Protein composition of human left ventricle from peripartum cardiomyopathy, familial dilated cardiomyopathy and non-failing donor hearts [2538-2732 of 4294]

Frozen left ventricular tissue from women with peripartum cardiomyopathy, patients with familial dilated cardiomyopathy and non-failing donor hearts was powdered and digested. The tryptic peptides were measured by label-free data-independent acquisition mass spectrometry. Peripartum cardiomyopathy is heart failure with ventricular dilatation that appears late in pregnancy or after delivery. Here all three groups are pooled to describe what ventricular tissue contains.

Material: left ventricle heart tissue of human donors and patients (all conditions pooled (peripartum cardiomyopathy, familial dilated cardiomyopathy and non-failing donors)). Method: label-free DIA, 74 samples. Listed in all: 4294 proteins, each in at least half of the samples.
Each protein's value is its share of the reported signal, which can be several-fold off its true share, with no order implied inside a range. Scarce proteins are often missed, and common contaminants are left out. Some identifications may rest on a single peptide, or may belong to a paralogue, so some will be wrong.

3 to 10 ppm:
- ABCE1 – ATP-binding cassette sub-family E member 1 [P61221]
- ABCF1 – ATP-binding cassette sub-family F member 1 [Q8NE71]
- ACP2 – Lysosomal acid phosphatase [P11117]
- ACSS2 – Acetyl-coenzyme A synthetase, cytoplasmic [Q9NR19]
- AKT1 – RAC-alpha serine/threonine-protein kinase [P31749]
- AP3B1 – AP-3 complex subunit beta-1 [O00203]
- API5 – Apoptosis inhibitor 5 [Q9BZZ5]
- APP – Amyloid-beta precursor protein [P05067]
- ARMCX2 – Armadillo repeat-containing X-linked protein 2 [Q7L311]
- ARPC1B – Actin-related protein 2/3 complex subunit 1B [O15143]
- ASPSCR1 – Tether containing UBX domain for GLUT4 [Q9BZE9]
- ATE1 – Arginyl-tRNA--protein transferase 1 [O95260]
- ATP6V0C – V-type proton ATPase 16 kDa proteolipid subunit c [P27449]
- ATP6V0D1 – V-type proton ATPase subunit d 1 [P61421]
- ATXN1 – Ataxin-1 [P54253]
- B3GLCT – Beta-1,3-glucosyltransferase [Q6Y288]
- BTF3 – Transcription factor BTF3 [P20290]
- C12orf57 – Protein C10 [Q99622]
- C1R – Complement C1r subcomponent [P00736]
- CARS1 – Cysteine--tRNA ligase, cytoplasmic [P49589]
- CASP6 – Caspase-6 [P55212]
- CDS2 – Phosphatidate cytidylyltransferase 2 [O95674]
- CEFIP – Cardiac-enriched FHL2-interacting protein [Q711Q0]
- CHMP1B – Charged multivesicular body protein 1b [Q7LBR1]
- CHMP2B – Charged multivesicular body protein 2b [Q9UQN3]
- CLPB – Mitochondrial disaggregase [Q9H078]
- CNN2 – Calponin-2 [Q99439]
- CNP – 2',3'-cyclic-nucleotide 3'-phosphodiesterase [P09543]
- COBL – Protein cordon-bleu [O75128]
- COPG2/COPG1 – Coatomer subunit gamma-2 [Q9UBF2]
- CPSF6 – Cleavage and polyadenylation specificity factor subunit 6 [Q16630]
- CSPG4 – Chondroitin sulfate proteoglycan 4 [Q6UVK1]
- CTSL – Procathepsin L [P07711]
- CUL2 – Cullin-2 [Q13617]
- CUL3 – Cullin-3 [Q13618]
- CYBRD1 – Plasma membrane ascorbate-dependent reductase CYBRD1 [Q53TN4]
- DBN1 – Drebrin [Q16643]
- DCTPP1 – dCTP pyrophosphatase 1 [Q9H773]
- DDX19A – ATP-dependent RNA helicase DDX19A [Q9NUU7]
- DERL1 – Derlin-1 [Q9BUN8]
- DHRS11 – Dehydrogenase/reductase SDR family member 11 [Q6UWP2]
- DNAJB1 – DnaJ homolog subfamily B member 1 [P25685]
- DNAJB11 – DnaJ homolog subfamily B member 11 [Q9UBS4]
- DRG2 – Developmentally-regulated GTP-binding protein 2 [P55039]
- EEF1E1 – Eukaryotic translation elongation factor 1 epsilon-1 [O43324]
- EIF3H – Eukaryotic translation initiation factor 3 subunit H [O15372]
- EIF3I – Eukaryotic translation initiation factor 3 subunit I [Q13347]
- EIF3J – Eukaryotic translation initiation factor 3 subunit J [O75822]
- ERGIC1 – Endoplasmic reticulum-Golgi intermediate compartment protein 1 [Q969X5]
- EXOC4 – Exocyst complex component 4 [Q96A65]
- FBL – rRNA 2'-O-methyltransferase fibrillarin [P22087]
- FDX2 – Ferredoxin-2, mitochondrial [Q6P4F2]
- FSCN1 – Fascin [Q16658]
- FSD2 – Fibronectin type III and SPRY domain-containing protein 2 [A1L4K1]
- FSTL1 – Follistatin-related protein 1 [Q12841]
- FXR2 – RNA-binding protein FXR2 [P51116]
- FYCO1 – FYVE and coiled-coil domain-containing protein 1 [Q9BQS8]
- GALT – Galactose-1-phosphate uridylyltransferase [P07902]
- GFER – FAD-linked sulfhydryl oxidase ALR [P55789]
- GFM2 – Ribosome-releasing factor 2, mitochondrial [Q969S9]
- GLUL – Glutamine synthetase [P15104]
- GM2A – Ganglioside GM2 activator [P17900]
- GNG10 – Guanine nucleotide-binding protein G(I)/G(S)/G(O) subunit gamma-10 [P50151]
- GPSM1 – G-protein-signaling modulator 1 [Q86YR5]
- GTPBP1 – GTP-binding protein 1 [O00178]
- HABP4 – Intracellular hyaluronan-binding protein 4 [Q5JVS0]
- HBE1/HBG1/HBG2 – Hemoglobin subunit epsilon [P02100]
- HIKESHI – Protein Hikeshi [Q53FT3]
- HNRNPF – Heterogeneous nuclear ribonucleoprotein F [P52597]
- HNRNPUL1 – Heterogeneous nuclear ribonucleoprotein U-like protein 1 [Q9BUJ2]
- HOOK3 – Protein Hook homolog 3 [Q86VS8]
- HSPH1 – Heat shock protein 105 kDa [Q92598]
- IGHV3-38 – Probable non-functional immunoglobulin heavy variable 3-38 [A0A0C4DH36]
- IGHV3-64D – Immunoglobulin heavy variable 3-64D [A0A0J9YX35]
- IGHV4-4/IGHV4-34 – Immunoglobulin heavy variable 4-4 [A0A075B6R2]
- IGKV1-17 – Immunoglobulin kappa variable 1-17 [P01599]
- IGLV1-51 – Immunoglobulin lambda variable 1-51 [P01701]
- IGLV3-19 – Immunoglobulin lambda variable 3-19 [P01714]
- IMPDH2 – Inosine-5'-monophosphate dehydrogenase 2 [P12268]
- IST1 – IST1 homolog [P53990]
- ITGA11 – Integrin alpha-11 [Q9UKX5]
- ITPA – Inosine triphosphate pyrophosphatase [Q9BY32]
- JCHAIN – Immunoglobulin J chain [P01591]
- JPT1 – Jupiter microtubule associated homolog 1 [Q9UK76]
- KCNS1 – Delayed-rectifier potassium channel regulatory subunit KCNS1 [Q96KK3]
- LCP2 – Lymphocyte cytosolic protein 2 [Q13094]
- LUC7L2 – Putative RNA-binding protein Luc7-like 2 [Q9Y383]
- LYVE1 – Lymphatic vessel endothelial hyaluronic acid receptor 1 [Q9Y5Y7]
- M6PR – Cation-dependent mannose-6-phosphate receptor [P20645]
- MAGOH/MAGOHB – Protein mago nashi homolog [P61326]
- MAPDA – N6-Methyl-AMP deaminase [Q6DHV7]
- MAPKAPK2/MAPKAPK3 – MAP kinase-activated protein kinase 2 [P49137]
- MAPRE3 – Microtubule-associated protein RP/EB family member 3 [Q9UPY8]
- MIA3 – Transport and Golgi organization protein 1 homolog [Q5JRA6]
- MRC1 – Macrophage mannose receptor 1 [P22897]
- MRPL11 – Large ribosomal subunit protein uL11m [Q9Y3B7]
- MRPL15 – Large ribosomal subunit protein uL15m [Q9P015]
- MRPL16 – Large ribosomal subunit protein uL16m [Q9NX20]
- MRPL43 – Large ribosomal subunit protein mL43 [Q8N983]
- MRPL44 – Large ribosomal subunit protein mL44 [Q9H9J2]
- MRPS15 – Small ribosomal subunit protein uS15m [P82914]
- MRPS21 – Small ribosomal subunit protein bS21m [P82921]
- MRPS5 – Small ribosomal subunit protein uS5m [P82675]
- MTHFD2L – Bifunctional methylenetetrahydrofolate dehydrogenase/cyclohydrolase 2, mitochondrial [Q9H903]
- MX1/MX2 – Interferon-induced GTP-binding protein Mx1 [P20591]
- MYH4 – Myosin-4 [Q9Y623]
- NAA10 – N-alpha-acetyltransferase 10 [P41227]
- NADSYN1 – Glutamine-dependent NAD(+) synthetase [Q6IA69]
- NASP – Nuclear autoantigenic sperm protein [P49321]
- NCK1 – SH2/SH3 adapter protein NCK1 [P16333]
- NIF3L1 – NIF3-like protein 1 [Q9GZT8]
- NME3 – Nucleoside diphosphate kinase 3 [Q13232]
- NMT2/NMT1 – Glycylpeptide N-tetradecanoyltransferase 2 [O60551]
- NPPA – Natriuretic peptides A [P01160]
- NQO1 – NAD(P)H dehydrogenase [quinone] 1 [P15559]
- NRP1 – Neuropilin-1 [O14786]
- NUDT8 – Mitochondrial coenzyme A diphosphatase NUDT8 [Q8WV74]
- OXA1L – Mitochondrial inner membrane protein OXA1L [Q15070]
- OXSM – 3-oxoacyl-[acyl-carrier-protein] synthase, mitochondrial [Q9NWU1]
- PABPN1 – Polyadenylate-binding protein 2 [Q86U42]
- PACS1 – Phosphofurin acidic cluster sorting protein 1 [Q6VY07]
- PCNA – Proliferating cell nuclear antigen [P12004]
- PCNP – PEST proteolytic signal-containing nuclear protein [Q8WW12]
- PDLIM2 – PDZ and LIM domain protein 2 [Q96JY6]
- PHLDB1 – Pleckstrin homology-like domain family B member 1 [Q86UU1]
- PHYKPL – 5-phosphohydroxy-L-lysine phospho-lyase [Q8IUZ5]
- PLP2 – Proteolipid protein 2 [Q04941]
- PPIE – Peptidyl-prolyl cis-trans isomerase E [Q9UNP9]
- PPP1R1C – Protein phosphatase 1 regulatory subunit 1C [Q8WVI7]
- PRICKLE2 – Prickle-like protein 2 [Q7Z3G6]
- PRKAB1 – 5'-AMP-activated protein kinase subunit beta-1 [Q9Y478]
- PRKACB – cAMP-dependent protein kinase catalytic subunit beta [P22694]
- PRKG1 – cGMP-dependent protein kinase 1 [Q13976]
- PRMT5 – Protein arginine N-methyltransferase 5 [O14744]
- PROCR – Endothelial protein C receptor [Q9UNN8]
- PTGIS – Prostacyclin synthase [Q16647]
- PTK2 – Focal adhesion kinase 1 [Q05397]
- QNG1 – Queuosine 5'-phosphate N-glycosylase/hydrolase [Q5T6V5]
- RAB9B – Ras-related protein Rab-9B [Q9NP90]
- RABGGTA – Geranylgeranyl transferase type-2 subunit alpha [Q92696]
- RBKS – Ribokinase [Q9H477]
- RBM4 – RNA-binding protein 4 [Q9BWF3]
- RBM8A – RNA-binding protein 8A [Q9Y5S9]
- RCSD1 – CapZ-interacting protein [Q6JBY9]
- RFTN1 – Raftlin [Q14699]
- RGN – Regucalcin [Q15493]
- RNF181 – E3 ubiquitin-protein ligase RNF181 [Q9P0P0]
- RPA2 – Replication protein A 32 kDa subunit [P15927]
- RPIA – Ribose-5-phosphate isomerase [P49247]
- RPL30 – Large ribosomal subunit protein eL30 [P62888]
- RPS27L – Ribosomal protein eS27-like [Q71UM5]
- RPS6KA3 – Ribosomal protein S6 kinase alpha-3 [P51812]
- SAE1 – SUMO-activating enzyme subunit 1 [Q9UBE0]
- SCFD1 – Sec1 family domain-containing protein 1 [Q8WVM8]
- SEC11A – Signal peptidase complex catalytic subunit SEC11A [P67812]
- SEC61B – Protein transport protein Sec61 subunit beta [P60468]
- SEC61G – Protein transport protein Sec61 subunit gamma [P60059]
- SFRP1 – Secreted frizzled-related protein 1 [Q8N474]
- SLC16A7 – Monocarboxylate transporter 2 [O60669]
- SLC25A10 – Mitochondrial dicarboxylate carrier [Q9UBX3]
- SLC39A14 – Metal cation symporter ZIP14 [Q15043]
- SLK – STE20-like serine/threonine-protein kinase [Q9H2G2]
- SMAP1 – Stromal membrane-associated protein 1 [Q8IYB5]
- SNRPA – U1 small nuclear ribonucleoprotein A [P09012]
- SPHKAP – A-kinase anchor protein SPHKAP [Q2M3C7]
- STING1 – Stimulator of interferon genes protein [Q86WV6]
- STX12 – Syntaxin-12 [Q86Y82]
- SUN2 – SUN domain-containing protein 2 [Q9UH99]
- SUSD2 – Sushi domain-containing protein 2 [Q9UGT4]
- SYNE2 – Nesprin-2 [Q8WXH0]
- TAPBP – Tapasin [O15533]
- TBC1D17 – TBC1 domain family member 17 [Q9HA65]
- THBS1 – Thrombospondin-1 [P07996]
- THYN1 – Thymocyte nuclear protein 1 [Q9P016]
- TMEM33 – Transmembrane protein 33 [P57088]
- TMOD3 – Tropomodulin-3 [Q9NYL9]
- TPP2 – Tripeptidyl-peptidase 2 [P29144]
- TPR – Nucleoprotein TPR [P12270]
- TRIAP1 – TP53-regulated inhibitor of apoptosis 1 [O43715]
- TRIP6 – Thyroid receptor-interacting protein 6 [Q15654]
- TSPO – Translocator protein [P30536]
- UBE2G1 – Ubiquitin-conjugating enzyme E2 G1 [P62253]
- UBE2Z – Ubiquitin-conjugating enzyme E2 Z [Q9H832]
- UBR4 – E3 ubiquitin-protein ligase UBR4 [Q5T4S7]
- USP4/USP15 – Ubiquitin carboxyl-terminal hydrolase 4 [Q13107]
- USP9X – Ubiquitin carboxyl-terminal hydrolase 9X [Q93008]
- VKORC1L1 – Vitamin K epoxide reductase complex subunit 1-like protein 1 [Q8N0U8]
- VPS26B – Vacuolar protein sorting-associated protein 26B [Q4G0F5]
- VPS37A – Vacuolar protein sorting-associated protein 37A [Q8NEZ2]
- VTI1B – Vesicle transport through interaction with t-SNAREs homolog 1B [Q9UEU0]
- WASF2 – Actin-binding protein WASF2 [Q9Y6W5]
- WASHC3 – WASH complex subunit 3 [Q9Y3C0]
- YAP1 – Transcriptional coactivator YAP1 [P46937]
- YARS2 – Tyrosine--tRNA ligase, mitochondrial [Q9Y2Z4]
- YBX1 – Y-box-binding protein 1 [P67809]